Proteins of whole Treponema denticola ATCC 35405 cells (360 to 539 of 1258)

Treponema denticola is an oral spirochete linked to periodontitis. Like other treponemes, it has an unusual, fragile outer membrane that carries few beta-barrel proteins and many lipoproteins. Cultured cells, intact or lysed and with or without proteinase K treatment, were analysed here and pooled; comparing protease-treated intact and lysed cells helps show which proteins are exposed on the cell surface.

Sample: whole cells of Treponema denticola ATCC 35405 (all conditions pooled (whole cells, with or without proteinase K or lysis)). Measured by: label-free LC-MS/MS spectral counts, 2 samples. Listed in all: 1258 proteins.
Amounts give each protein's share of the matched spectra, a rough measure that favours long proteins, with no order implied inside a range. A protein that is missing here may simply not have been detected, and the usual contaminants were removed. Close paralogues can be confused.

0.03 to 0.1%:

| gene | name |
| --- | --- |
| accC | biotin carboxylase |
| acpP | Acyl carrier protein |
| apt | Adenine phosphoribosyltransferase |
| cas9 | CRISPR-associated endonuclease Cas9 |
| cheX | Chemotaxis protein CheX |
| clpP2 | ATP-dependent Clp protease proteolytic subunit 2 |
| cobO | corrinoid adenosyltransferase |
| cutC | PF03932 family protein CutC |
| deoC | Deoxyribose-phosphate aldolase |
| dmcA | Methyl-accepting chemotaxis protein DmcA |
| dnaX | DNA polymerase III subunit gamma/tau |
| efp | Elongation factor P |
| fabG | 3-oxoacyl-[acyl-carrier-protein] reductase |
| fliA | RNA polymerase sigma-27 factor |
| fliG | Flagellar motor switch protein FliG |
| fliL | Flagellar protein FliL |
| frr | Ribosome-recycling factor |
| galE | UDP-glucose 4-epimerase |
| galM | Aldose 1-epimerase |
| gcvH | Glycine cleavage system H protein |
| glgP | Alpha-1,4 glucan phosphorylase |
| glpK | Glycerol kinase |
| gpmA | 2,3-bisphosphoglycerate-dependent phosphoglycerate mutase |
| groES | Co-chaperonin GroES |
| grpE | Protein GrpE |
| hprA | Glycerate dehydrogenase |
| htrA-1 | Trypsin domain/PDZ domain protein |
| khpB | RNA-binding protein KhpB |
| leuS | Leucine--tRNA ligase |
| ligA | DNA ligase |
| motA | Motility protein A |
| msrA | Peptide methionine sulfoxide reductase MsrA |
| murA | UDP-N-acetylglucosamine 1-carboxyvinyltransferase |
| murC | UDP-N-acetylmuramate--L-alanine ligase |
| nqrC | Na(+)-translocating NADH-quinone reductase, C subunit |
| nrdA | Ribonucleoside-diphosphate reductase |
| nrdB | Ribonucleoside-diphosphate reductase subunit beta |
| nrdD | Anaerobic ribonucleoside-triphosphate reductase |
| pgi | Glucose-6-phosphate isomerase |
| pheS | phenylalanine--tRNA ligase |
| pip | Proline iminopeptidase |
| prfA | Peptide chain release factor 1 |
| purC | Phosphoribosylaminoimidazole-succinocarboxamide synthase |
| purD | Phosphoribosylamine--glycine ligase |
| purH | Bifunctional purine biosynthesis protein PurH |
| purM | Phosphoribosylformylglycinamidine cyclo-ligase |
| pyrE | Orotate phosphoribosyltransferase |
| pyrF | Orotidine-5'-phosphate decarboxylase |
| recN | DNA repair protein RecN |
| rlpA | Probable endolytic peptidoglycan transglycosylase RlpA |
| rnfB | Ion-translocating oxidoreductase complex subunit B |
| rpiB | Ribose 5-phosphate isomerase B |
| rplI | Large ribosomal subunit protein bL9 |
| rplK | Large ribosomal subunit protein uL11 |
| rplQ | Large ribosomal subunit protein bL17 |
| rplR | Large ribosomal subunit protein uL18 |
| rplV | Large ribosomal subunit protein uL22 |
| rplX | Large ribosomal subunit protein uL24 |
| rpoD | RNA polymerase sigma factor RpoD |
| rpsI | Small ribosomal subunit protein uS9 |
| rpsL | Small ribosomal subunit protein uS12 |
| ssb | Single-stranded DNA-binding protein |
| sufB | FeS assembly protein SufB |
| sufC | FeS assembly ATPase SufC |
| TDE_0008 | P-type Cu(2+) transporter |
| TDE_0034 | Uncharacterized protein |
| TDE_0043 | TPR domain protein |
| TDE_0063 | Uncharacterized protein |
| TDE_0107 | Alpha-amylase family protein |
| TDE_0126 | Uncharacterized protein |
| TDE_0130 | Sodium/dicarboxylate symporter family protein |
| TDE_0146 | Amidohydrolase family protein |
| TDE_0167 | ABC transporter, ATP-binding protein |
| TDE_0187 | Carboxylesterase, putative |
| TDE_0325 | Lipoprotein |
| TDE_0406 | AAA-ATPase-like domain-containing protein |
| TDE_0449 | Ferritin |
| TDE_0525 | DUF2271 domain-containing protein |
| TDE_0537 | Uncharacterized protein |
| TDE_0553 | DUF4261 domain-containing protein |
| TDE_0571 | Conserved domain protein |
| TDE_0677 | UPF0033 domain-containing protein |
| TDE_0732 | Lipoprotein |
| TDE_0754 | Lipoprotein |
| TDE_0841 | VWFA domain-containing protein |
| TDE_0868 | Oxidoreductase, FAD/FMN-binding |
| TDE_0910 | Abortive phage infection protein C-terminal domain-containing protein |
| TDE_0939 | Lipoprotein, putative |
| TDE_0981 | Protochlamydia outer membrane protein domain-containing protein |
| TDE_1009 | Methyl-accepting chemotaxis protein |
| TDE_1067 | Oligopeptide/dipeptide ABC transporter, ATP-binding protein |
| TDE_1074 | Oligopeptide/dipeptide ABC transporter, permease protein |
| TDE_1075 | Oligopeptide/dipeptide ABC transporter, ATP-binding protein |
| TDE_1076 | Oligopeptide/dipeptide ABC transporter, ATP-binding protein |
| TDE_1227 | 40-residue YVTN family beta-propeller |
| TDE_1231 | Uncharacterized protein |
| TDE_1244 | TPR domain protein |
| TDE_1245 | Tetratricopeptide repeat protein |
| TDE_1247 | Uncharacterized protein |
| TDE_1255 | Uncharacterized protein |
| TDE_1259 | Amino acid carrier family protein |
| TDE_1277 | Fe-hydrogenase large subunit family protein |
| TDE_1283 | Extracellular solute-binding lipoprotein, putative |
| TDE_1296 | Ribosomal subunit interface protein, putative |
| TDE_1312 | Helicase HerA-like C-terminal domain-containing protein |
| TDE_1329 | Uncharacterized AAA domain-containing protein ycf46 |
| TDE_1356 | Lipoprotein, putative |
| TDE_1397 | Flagellar synthesis regulator FleN, putative |
| TDE_1406 | Late competence development protein ComFB |
| TDE_1426 | Aminotransferase, DegT/DnrJ/EryC1/StrS family |
| TDE_1460 | Conserved domain protein |
| TDE_1480 | Uncharacterized protein |
| TDE_1487 | Probable transcriptional regulatory protein TDE_1487 |
| TDE_1498 | Outer membrane lipoprotein BamD-like domain-containing protein |
| TDE_1499 | Adenylosuccinate lyase, putative |
| TDE_1519 | DUF2259 domain-containing protein |
| TDE_1521 | Hydro-lyase, tartrate/fumarate family, beta subunit |
| TDE_1592 | Probable ATP-binding protein YbiT |
| TDE_1593 | Fe-hydrogenase |
| TDE_1594 | Pyridine nucleotide-disulphide oxidoreductase family protein |
| TDE_1643 | PASTA domain protein |
| TDE_1660 | Leucine Rich Repeat domain protein |
| TDE_1693 | Lipoprotein |
| TDE_1695 | CoA-substrate-specific enzyme activase domain protein |
| TDE_1696 | MlrC family protein |
| TDE_1717 | Outer membrane protein beta-barrel domain-containing protein |
| TDE_1754 | Desulfoferrodoxin/neelaredoxin |
| TDE_1851 | ABC transporter, permease protein, putative |
| TDE_1852 | ABC transporter, ATP-binding protein |
| TDE_1917 | Cytidylyltransferase domain protein |
| TDE_1919 | Conserved domain protein |
| TDE_1940 | Lipoprotein |
| TDE_1944 | Uncharacterized protein |
| TDE_1949 | ABC transporter, ATP-binding protein |
| TDE_2016 | Lipoprotein |
| TDE_2069 | Endoribonuclease L-PSP, putative |
| TDE_2073 | TPR domain protein |
| TDE_2078 | TPR domain protein |
| TDE_2079 | Sigma-54 dependent transcriptional regulator, putative |
| TDE_2085 | Uridylate kinase |
| TDE_2109 | ATP-dependent RNA helicase, DEAD/DEAH box family |
| TDE_2144 | UPF0597 protein TDE_2144 |
| TDE_2163 | Neutral zinc metallopeptidase |
| TDE_2164 | Lipoprotein |
| TDE_2183 | CpXC domain-containing protein |
| TDE_2193 | Deoxycytidylate deaminase, putative |
| TDE_2205 | Enoate reductase, putative |
| TDE_2218 | Conserved domain protein |
| TDE_2226 | ABC transporter, substrate-binding protein, putative |
| TDE_2242 | Antigen, putative |
| TDE_2245 | DNA topoisomerase (ATP-hydrolyzing) |
| TDE_2258 | Surface antigen BspA, putative |
| TDE_2274 | DUF2225 domain-containing protein |
| TDE_2315 | Pyridoxal phosphate homeostasis protein |
| TDE_2391 | peptidylprolyl isomerase |
| TDE_2492 | Uncharacterized protein |
| TDE_2502 | histidine kinase |
| TDE_2512 | Aldehyde dehydrogenase |
| TDE_2514 | Serine/threonine protein phosphatase family protein |
| TDE_2520 | Peptidase A2 domain-containing protein |
| TDE_2526 | PpiC domain-containing protein |
| TDE_2536 | HTH OST-type domain-containing protein |
| TDE_2567 | Outer membrane protein beta-barrel domain-containing protein |
| TDE_2584 | Dipeptidase |
| TDE_2592 | DbpA RNA binding domain protein |
| TDE_2596 | Uncharacterized protein |
| TDE_2617 | Cyclic nucleotide-binding protein |
| TDE_2629 | Peptide ABC transporter, periplasmic peptide-binding protein, putative |
| TDE_2674 | Outer membrane protein beta-barrel domain-containing protein |
| TDE_2678 | Alpha-amylase family protein |
| TDE_2679 | DUF4349 domain-containing protein |
| TDE_2682 | RNA-binding protein KhpB N-terminal domain-containing protein |
| TDE_2696 | TPR domain protein |
| TDE_2703 | Uncharacterized protein TP-0789 domain-containing protein |
| TDE_2712 | Uncharacterized protein |
| TDE_2783 | Methyl-accepting chemotaxis protein |
| TDE_2784 | Uncharacterized protein |
| thiD | pyridoxal kinase |
| tyrS | Tyrosine--tRNA ligase |
| uvrA | UvrABC system protein A |